**Rattus norvegicus C8b (Complement component C8 beta chain)**

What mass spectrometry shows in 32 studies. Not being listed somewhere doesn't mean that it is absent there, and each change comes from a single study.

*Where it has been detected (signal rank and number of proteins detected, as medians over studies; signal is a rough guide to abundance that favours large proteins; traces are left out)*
• blood serum; no. 100 of 660 (2 studies, 69 to 130)
• blood plasma; no. 84 of 230 (3 studies, 82 to 120)
• cerebrospinal fluid; no. 250 of 990 (1 study)
• bronchoalveolar lavage fluid; no. 550 of 1100 (1 study)
• skin; no. 490 of 780 (1 study)
• blood; no. 920 of 1400 (1 study)
• right atrium; no. 2000 of 5700 (1 study)
• trigeminal ganglion; no. 2000 of 4800 (1 study)
• left atrium; no. 2200 of 5600 (1 study)
• heart left ventricle; no. 1800 of 3600 (2 studies, 1600 to 2000)
• left ventricle; no. 2300 of 5400 (1 study)
• liver; no. 1900 of 3500 (8 studies, middle half 1700 to 2200)
• right ventricle; no. 2500 of 5300 (1 study)
• lung; no. 3100 of 7600 (2 studies, 2600 to 3500)
• heart; no. 2400 of 4600 (5 studies, 2200 to 3000)
• neurointermediate lobe of pituitary; no. 3400 of 7400 (2 studies, 3300 to 3500)
• heart primordium; no. 4400 of 7200 (1 study)
• kidney; no. 4600 of 7600 (2 studies, 4000 to 5200)
• primitive heart tube; no. 4500 of 7100 (1 study)

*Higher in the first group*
• blood plasma of adult Sprague Dawley rats depleted of abundant proteins, collected at postnatal day 145 | neonatal estradiol benzoate only vs control, at postnatal day 145 | 6.7x (n=4)
• lung tissue of rats | 3 h after oleic acid vs before treatment | 3.8x (n=3)
• lung tissue of rats | 6 h after oleic acid vs before treatment | 3x (n=3)
• lung tissue of rats | 24 h after oleic acid vs before treatment | 1.8x (n=3)
• T10 spinal cord tissue of adult female rats | spinal cord injury vs sham-operated control | 12x (n=3)
• spinal cord of adult Sprague-Dawley rats | cryoapplication spinal cord injury site vs intact (15 h) | 8.1x (n=2)

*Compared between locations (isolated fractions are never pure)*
• Rattus norvegicus | lung vs kidney | 2.3x higher (n=4)